## Plasma membrane calcium-transporting ATPase 4 (ATP2B4), Homo sapiens [P23634] (entries 1 to 278 of 1115)

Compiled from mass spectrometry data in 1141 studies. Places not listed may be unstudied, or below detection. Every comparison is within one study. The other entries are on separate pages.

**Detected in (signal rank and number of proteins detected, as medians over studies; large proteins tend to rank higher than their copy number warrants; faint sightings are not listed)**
- D283 Med cells [no. 140 of 9600 (1 study)]
- HFFF2 cells [no. 120 of 6700 (1 study)]
- perirhinal cortex [no. 120 of 4900 (1 study)]
- iris [no. 92 of 2800 (1 study)]
- MRC-5 cells (Homo sapiens with Simian adenovirus Y25 with Severe acute respiratory syndrome coronavirus 2) [no. 150 of 5900 (1 study)]
- entorhinal cortex [no. 140 of 4800 (1 study)]
- hepatic stellate cells [no. 170 of 6400 (1 study)]
- valve interstitial cells [no. 180 of 7600 (1 study)]
- myospheres [no. 120 of 2500 (1 study)]
- midbrain organoids [no. 200 of 6300 (1 study)]
- CA1 region of hippocampus [no. 200 of 5300 (1 study)]
- BJ fibroblasts [no. 140 of 2500 (1 study)]
- colon submucosa/wall [no. 160 of 3000 (1 study)]
- premotor cortex [no. 180 of 3700 (1 study)]
- prefrontal cortex [no. 220 of 5000 (2 studies, 190 to 240)]
- bone marrow stromal stem cells [no. 190 of 3700 (1 study)]
- proximal tubular epithelial cells [no. 250 of 6400 (1 study)]
- tumor [no. 250 of 6200 (1 study)]
- N/TERT-1 keratinocytes [no. 260 of 6900 (1 study)]
- Hs 578T cells [no. 240 of 5800 (1 study)]
- meibomian gland carcinoma cells [no. 200 of 3800 (1 study)]
- temporal lobe [no. 210 of 3800 (1 study)]
- WI-38 cells [no. 180 of 2500 (1 study)]
- blood [no. 210 of 3400 (1 study)]
- temporal cortex [no. 260 of 4800 (2 studies, 200 to 310)]
- fibroblasts (Homo sapiens with Murine respirovirus) [no. 340 of 7300 (1 study)]
- UPMD2 cells [no. 220 of 3200 (1 study)]
- Tig120 fibroblasts [no. 250 of 3500 (1 study)]
- cerebral cortex [no. 310 of 5500 (5 studies, 170 to 420)]
- placental villi [no. 250 of 3200 (1 study)]
- endothelial cells [no. 290 of 4300 (1 study)]
- skeletal muscle myotubes [no. 260 of 3400 (2 studies, 83 to 440)]
- BJ-5ta cells [no. 370 of 6400 (1 study)]
- occipital cortex [no. 280 of 3800 (1 study)]
- granulosa cells [no. 290 of 4000 (4 studies, 170 to 450)]
- iPSC-derived cardioids [no. 310 of 4600 (1 study)]
- parietal cortex [no. 280 of 3700 (1 study)]
- placental villi (Homo sapiens with Zika virus) [no. 280 of 3200 (1 study)]
- HFF cells infected with parasites (Toxoplasma gondii with Homo sapiens) [no. 310 of 4000 (1 study)]
- HFF-1 cells (Homo sapiens with Human betaherpesvirus 5) [no. 360 of 5100 (1 study)]
- decidua [no. 230 of 1900 (1 study)]
- retinal pigment epithelium [no. 470 of 7100 (1 study)]
- meningioma [no. 230 of 1600 (2 studies, 130 to 320)]
- inner limiting membrane [no. 150 of 670 (1 study)]
- infected red blood cells (Plasmodium falciparum with Homo sapiens) [no. 250 of 1900 (1 study)]
- craniopharyngioma [no. 350 of 3600 (1 study)]
- thoracic aorta [no. 480 of 6800 (1 study)]
- foreskin fibroblasts [no. 320 of 3000 (3 studies, 200 to 680)]
- fibroblasts (Homo sapiens with Human betaherpesvirus 5) [no. 490 of 6900 (1 study)]
- fibroblasts [no. 450 of 5700 (6 studies, 220 to 1000)]
- sperm [no. 350 of 3300 (8 studies, middle half 240 to 520)]
- LGG275 astrocytoma cells [no. 440 of 5300 (1 study)]
- hippocampus [no. 390 of 4100 (4 studies, 240 to 670)]
- brown adipocytes [no. 340 of 3100 (1 study)]
- dermal fibroblasts [no. 450 of 5300 (10 studies, middle half 350 to 960)]
- skin fibroblasts [no. 390 of 4100 (9 studies, middle half 230 to 650)]
- adipocytes [no. 380 of 3700 (2 studies, 180 to 590)]
- epiretinal membrane [no. 210 of 1200 (1 study)]
- induced hepatocytes [no. 480 of 5900 (1 study)]
- placenta barrier model [no. 550 of 7000 (1 study)]
- QH cells [no. 410 of 3500 (1 study)]
- frontal cortex [no. 410 of 3500 (6 studies, 150 to 820)]
- uterosacral ligament [no. 200 of 870 (1 study)]
- temporal artery [no. 460 of 4200 (1 study)]
- iPSC-derived dopaminergic neurons [no. 660 of 8800 (1 study)]
- MRC-5 cells [no. 420 of 3500 (3 studies, 140 to 1000)]
- pluripotent stem cell-derived neurons [no. 450 of 4100 (1 study)]
- ARPE-19 cells [no. 580 of 6600 (2 studies, 110 to 1000)]
- iPSC-derived retinal pigment epithelium [no. 630 of 7600 (1 study)]
- cultured adipocytes [no. 560 of 6000 (1 study)]
- brain [no. 500 of 4700 (5 studies, 170 to 560)]
- nasal mucosa [no. 480 of 4000 (1 study)]
- glioblastoma [no. 500 of 4300 (6 studies, 370 to 880)]
- meninges [no. 400 of 2800 (2 studies, 210 to 590)]
- interventricular septum [no. 560 of 5400 (1 study)]
- trophectoderm stem cells [no. 420 of 3000 (1 study)]
- iPSC-derived neural cells [no. 700 of 8300 (1 study)]
- HFFF-TERT fibroblasts (Homo sapiens with human cytomegalovirus) [no. 590 of 5800 (1 study)]
- mesangial cells [no. 650 of 6800 (1 study)]
- 3D bone model [no. 450 of 3300 (1 study)]
- olfactory neuroepithelial cells [no. 430 of 2900 (1 study)]
- visceral adipose tissue [no. 380 of 2300 (3 studies, 350 to 740)]
- right atrium [no. 580 of 5200 (2 studies, 460 to 710)]
- coronary artery smooth muscle cells [no. 490 of 3600 (2 studies, 460 to 520)]
- UPMM2 cells [no. 450 of 3000 (1 study)]
- urinary bladder [no. 550 of 4600 (1 study)]
- liver sinusoidal endothelial cells [no. 680 of 6800 (1 study)]
- pleura [no. 620 of 5500 (1 study)]
- dentate gyrus [no. 580 of 4900 (1 study)]
- HFFF-TERT fibroblasts (Homo sapiens with Vaccinia virus) [no. 700 of 6900 (2 studies, 510 to 890)]
- anterior lens capsule [no. 620 of 5500 (1 study)]
- mitral valve [no. 460 of 3000 (1 study)]
- trophoblast stem cells [no. 620 of 5200 (2 studies, 190 to 1000)]
- cerebellum [no. 520 of 3700 (5 studies, 140 to 570)]
- lentoid bodies [no. 800 of 8700 (1 study)]
- bile duct [no. 580 of 4600 (1 study)]
- SGBS preadipocytes [no. 440 of 2600 (1 study)]
- appendix [no. 390 of 2000 (1 study)]
- bone marrow mesenchymal stromal cells [no. 610 of 4800 (2 studies, 550 to 670)]
- articular chondrocytes [no. 760 of 7200 (1 study)]
- middle temporal gyrus [no. 510 of 3200 (1 study)]
- iPSC-derived astrocytes [no. 760 of 6800 (4 studies, 200 to 1600)]
- UPMM3 cells [no. 530 of 3200 (1 study)]
- muscle-tendon tissue [no. 520 of 3000 (1 study)]
- medulla oblongata [no. 510 of 2900 (1 study)]
- retina [no. 610 of 4100 (2 studies, 390 to 830)]
- stem cell-derived cardiomyocyte aggregates [no. 610 of 4000 (1 study)]
- high-grade glioma [no. 570 of 3500 (2 studies, 400 to 750)]
- occipital artery [no. 630 of 4200 (1 study)]
- SK-N-SH cells (Homo sapiens with Severe acute respiratory syndrome coronavirus 2) [no. 670 of 4600 (1 study)]
- dermal microvascular endothelial cells [no. 790 of 6500 (1 study)]
- A-498 cells [no. 840 of 7400 (1 study)]
- HFF-1 cells (Homo sapiens with Monkeypox virus) [no. 540 of 3000 (1 study)]
- HFFF-TERT fibroblasts (Homo sapiens with Human betaherpesvirus 5) [no. 830 of 7000 (2 studies, 720 to 930)]
- cardiac endothelial cells [no. 910 of 8400 (1 study)]
- HFFF-TERT fibroblasts [no. 820 of 6900 (2 studies, 520 to 1100)]
- SK-N-SH cells [no. 570 of 3300 (1 study)]
- left atrium [no. 720 of 5300 (1 study)]
- ovarian tumor [no. 850 of 7300 (3 studies, 820 to 1200)]
- NB1 cells [no. 910 of 8300 (2 studies, 440 to 1400)]
- glioblastoma tumor [no. 560 of 3100 (1 study)]
- KGN cells [no. 640 of 4100 (3 studies, 630 to 700)]
- liver spheroids [no. 780 of 5900 (1 study)]
- coronary artery endothelial cells [no. 640 of 3900 (2 studies, 550 to 720)]
- PEO1 cells [no. 810 of 6300 (1 study)]
- internal thoracic artery endothelial cells [no. 570 of 3000 (1 study)]
- hippocampal graft (Homo sapiens with Mus musculus) [no. 910 of 7600 (1 study)]
- iPSC-derived podocytes [no. 610 of 3400 (1 study)]
- HFF-1 cells [no. 720 of 4700 (4 studies, 220 to 1200)]
- adipose-derived stem cells [no. 580 of 3100 (1 study)]
- head and neck squamous cell carcinoma tumor [no. 1000 of 9200 (1 study)]
- BT-549 cells [no. 890 of 7000 (3 studies, 540 to 950)]
- SK-N-SH cells (Homo sapiens with West Nile virus) [no. 610 of 3200 (1 study)]
- iPSC-derived astrocytes (Homo sapiens with JC polyomavirus) [no. 940 of 7600 (1 study)]
- differentiated neurons [no. 610 of 3200 (1 study)]
- nasal epithelium ALI culture (Homo sapiens with Severe acute respiratory syndrome coronavirus 2) [no. 710 of 4300 (1 study)]
- brainstem [no. 690 of 4000 (1 study)]
- white matter [no. 490 of 2000 (6 studies, 150 to 760)]
- substantia nigra [no. 620 of 3200 (4 studies, 220 to 910)]
- sensorimotor cortex [no. 620 of 3200 (1 study)]
- hepatocyte-like cells [no. 640 of 3300 (1 study)]
- epidermal keratinocytes [no. 650 of 3400 (2 studies, 440 to 860)]
- nasal epithelium ALI culture [no. 730 of 4300 (1 study)]
- brain parenchyma [no. 270 of 570 (1 study)]
- Capan-2 cells [no. 800 of 4900 (1 study)]
- hTERT RPE-1 cells [no. 960 of 7100 (3 studies, 760 to 1000)]
- CD8+ CAR-T cells [no. 920 of 6400 (1 study)]
- SK-N-SH cells (Homo sapiens with Japanese encephalitis virus) [no. 650 of 3200 (1 study)]
- endothelial colony forming cells [no. 1100 of 8300 (1 study)]
- left ventricle [no. 820 of 5000 (5 studies, 670 to 1600)]
- GAMG cells [no. 970 of 7000 (2 studies, 510 to 1400)]
- hTERT-BJ-5ta fibroblasts [no. 560 of 2300 (1 study)]
- red blood cells [no. 300 of 650 (6 studies, 44 to 510)]
- iPSC-derived cardiac cells [no. 970 of 6800 (1 study)]
- fibroblastic foci [no. 610 of 2700 (1 study)]
- epidermis [no. 510 of 1900 (3 studies, 350 to 920)]
- aortic valve [no. 740 of 3800 (1 study)]
- KG-1a cells [no. 920 of 6000 (1 study)]
- U251 cells [no. 880 of 5400 (3 studies, 760 to 2100)]
- blood outgrowth endothelial cells [no. 1100 of 8300 (1 study)]
- dental pulp stem cells [no. 800 of 4400 (1 study)]
- metastatic pancreatic ductal adenocarcinoma tumor [no. 1000 of 7000 (1 study)]
- dorsolateral prefrontal cortex [no. 660 of 2800 (1 study)]
- right atrial appendage [no. 780 of 3900 (1 study)]
- synovial fibroblasts [no. 800 of 4100 (2 studies, 410 to 1200)]
- TIG-3 cells [no. 1000 of 6700 (1 study)]
- ReN-derived astrocytes [no. 610 of 2300 (1 study)]
- 92-1 cells [no. 700 of 2900 (1 study)]
- iPSC-derived cortical neurons [no. 960 of 5500 (2 studies, 910 to 1000)]
- OCI-AML5 cells [no. 1000 of 5900 (1 study)]
- cardiac organoids [no. 920 of 5000 (2 studies, 500 to 1300)]
- osteoblasts [no. 1100 of 7100 (1 study)]
- MEL202 R625G-DEG cells [no. 1200 of 7900 (1 study)]
- pancreatic neuroendocrine neoplasm [no. 1100 of 7000 (1 study)]
- olfactory mucosa [no. 770 of 3300 (1 study)]
- HBLAK cells [no. 650 of 2400 (1 study)]
- cortical organoids [no. 930 of 4900 (4 studies, 120 to 1400)]
- synovial membrane [no. 1100 of 7000 (1 study)]
- HPNE cells [no. 940 of 4900 (1 study)]
- cardiac microtissue [no. 770 of 3300 (1 study)]
- HCA2 fibroblasts [no. 590 of 2000 (1 study)]
- adrenal gland [no. 1100 of 6300 (3 studies, 730 to 1200)]
- astrocytes (Homo sapiens with Severe acute respiratory syndrome coronavirus 2) [no. 1000 of 5600 (1 study)]
- colon [no. 890 of 4300 (8 studies, middle half 600 to 1500)]
- CD8+ T cell clones [no. 730 of 2800 (1 study)]
- pericytes [no. 1100 of 6500 (1 study)]
- SKM-1 cells [no. 1100 of 6000 (1 study)]
- motor cortex [no. 760 of 3000 (1 study)]
- lung endothelial cells [no. 1300 of 8500 (1 study)]
- brain organoids (Homo sapiens with Oropouche virus) [no. 990 of 5200 (1 study)]
- iPSC-derived neuronal cells [no. 1200 of 7600 (1 study)]
- DKFZ-BT40 cells [no. 1000 of 5600 (1 study)]
- iPSC-derived cardiomyocytes [no. 1100 of 6000 (7 studies, 270 to 2100)]
- HFE145 cells [no. 670 of 2400 (1 study)]
- testis [no. 860 of 3900 (2 studies, 640 to 1100)]
- kidney endothelial cells [no. 1300 of 8500 (1 study)]
- Ishikawa cells [no. 1000 of 5400 (2 studies)]
- subcutaneous adipose tissue [no. 780 of 3100 (4 studies, 330 to 1300)]
- paraganglioma [no. 820 of 3500 (1 study)]
- pancreatic tumor epithelium [no. 790 of 3200 (1 study)]
- HPAC cells [no. 920 of 4300 (2 studies, 580 to 1300)]
- aortic endothelial cells [no. 1100 of 6100 (2 studies, 620 to 1600)]
- KG-1 cells [no. 1100 of 6000 (1 study)]
- OECM-1 cells [no. 1200 of 6700 (1 study)]
- cholangiocytes [no. 1200 of 7500 (1 study)]
- Merkel cell carcinoma xenograft tumor (Homo sapiens with Mus musculus) [no. 1500 of 11000 (1 study)]
- astrocytes (Homo sapiens with Human immunodeficiency virus 1 with Severe acute respiratory syndrome coronavirus 2) [no. 1100 of 5600 (1 study)]
- cytotrophoblast progenitor cells [no. 770 of 2900 (1 study)]
- LPS141 cells [no. 1200 of 6600 (1 study)]
- AsPC-1 cells [no. 970 of 4600 (2 studies, 930 to 1000)]
- CD34+ hematopoietic stem/progenitor cells [no. 1200 of 7000 (1 study)]
- iPSC-derived endothelial cells [no. 1200 of 6700 (1 study)]
- cancer-associated fibroblasts [no. 1200 of 6700 (2 studies, 970 to 1400)]
- breast [no. 1100 of 5900 (3 studies, 470 to 1400)]
- carotid artery [no. 680 of 2200 (1 study)]
- KURAMOCHI cells [no. 1000 of 5100 (1 study)]
- pancreatic cancer cells [no. 1200 of 7000 (2 studies)]
- honeycomb cyst airway [no. 880 of 3500 (1 study)]
- umbilical artery [no. 330 of 500 (1 study)]
- aortic smooth muscle cells [no. 1100 of 5300 (1 study)]
- infrarenal aorta [no. 730 of 2300 (1 study)]
- liver endothelial cells [no. 1400 of 8400 (1 study)]
- sonicate fluid [no. 790 of 2700 (1 study)]
- femoral artery [no. 910 of 3600 (1 study)]
- iPSC-derived skeletal muscle cells [no. 520 of 1200 (1 study)]
- bronchial epithelial cells (Homo sapiens with Severe acute respiratory syndrome-related coronavirus) [no. 1100 of 5400 (1 study)]
- cerebellar cortex [no. 590 of 1500 (1 study)]
- bronchoalveolar lavage fluid [no. 1000 of 4600 (1 study)]
- CD4+ CAR-T cells [no. 1100 of 5100 (1 study)]
- kidney tubular epithelial cells [no. 1500 of 9200 (1 study)]
- testicular peritubular cells [no. 520 of 1200 (1 study)]
- reticulocytes [no. 530 of 1200 (1 study)]
- astrocytes [no. 1100 of 4800 (2 studies, 920 to 1200)]
- limbal epithelial stem cells [no. 990 of 4100 (1 study)]
- pericytes (Homo sapiens with Severe acute respiratory syndrome coronavirus 2) [no. 1300 of 6500 (1 study)]
- pericytes (Homo sapiens with Human immunodeficiency virus 1 with Severe acute respiratory syndrome coronavirus 2) [no. 1300 of 6500 (1 study)]
- MCF10A cells [no. 1200 of 6300 (7 studies, 620 to 2500)]
- 1411H cells [no. 710 of 2100 (1 study)]
- ovarian carcinoma [no. 1000 of 4400 (1 study)]
- endometrium [no. 990 of 4000 (1 study)]
- PSN1 cells [no. 1500 of 8900 (1 study)]
- mesenchymal stem cells [no. 1100 of 4800 (4 studies, 640 to 1400)]
- heart left ventricle [no. 870 of 3100 (5 studies, 630 to 1600)]
- LX-2 cells [no. 1300 of 7300 (2 studies, 970 to 1700)]
- colon mucosa [no. 960 of 3700 (4 studies, 900 to 1400)]
- OV231 cells [no. 1300 of 7200 (1 study)]
- OCI-AML2 cells [no. 1000 of 4400 (2 studies, 740 to 1400)]
- bladder cancer cell lines [no. 1100 of 4900 (1 study)]
- bone marrow mesenchymal progenitor cells [no. 930 of 3500 (1 study)]
- olfactory bulb [no. 880 of 3000 (2 studies, 350 to 1400)]
- RC-K8 cells [no. 1400 of 7800 (1 study)]
- bronchial epithelial cells (Homo sapiens with Severe acute respiratory syndrome coronavirus 2) [no. 1200 of 5400 (1 study)]
- KYSE-270 cells [no. 1500 of 8300 (1 study)]
- diffuse intrinsic pontine glioma cells [no. 920 of 3300 (1 study)]
- T-ALL cells [no. 1100 of 4800 (2 studies, 940 to 1300)]
- carotid atherosclerotic plaque [no. 880 of 3000 (2 studies, 650 to 1100)]
- podocytes [no. 830 of 2700 (2 studies, 610 to 1000)]
- cerebral organoids [no. 1200 of 5700 (8 studies, middle half 1000 to 1800)]
- Purkinje cells [no. 940 of 3400 (1 study)]
- pancreatic tumor stroma [no. 720 of 1900 (1 study)]
- SCC13 cells [no. 1100 of 4400 (1 study)]
- skin [no. 980 of 3400 (10 studies, middle half 600 to 1100)]
- heart [no. 980 of 3500 (4 studies, 220 to 1100)]
- NCI-H1975 cells [no. 1500 of 7900 (1 study)]
- bronchial epithelial cells [no. 1000 of 3600 (2 studies, 940 to 1100)]
- small airway [no. 860 of 2600 (1 study)]
- renal proximal tubular epithelial cells [no. 1500 of 7500 (1 study)]
- SK-MEL-28 cells [no. 1400 of 7000 (2 studies)]
- dermal lymphatic endothelial cells [no. 1100 of 4600 (1 study)]
- bone marrow reticulocytes [no. 700 of 1700 (1 study)]
- IMR-90 cells [no. 1500 of 7500 (1 study)]
- LOUCY cells [no. 1000 of 3600 (1 study)]
- SKOV3-IP1 cells [no. 1300 of 6300 (1 study)]
- brain endothelial cells [no. 1600 of 8500 (1 study)]
- enteroids [no. 1300 of 6300 (1 study)]
- ML-2 cells [no. 1300 of 5800 (1 study)]
- trigeminal ganglion [no. 810 of 2300 (1 study)]
- MDA-MB-435 cells [no. 760 of 2000 (1 study)]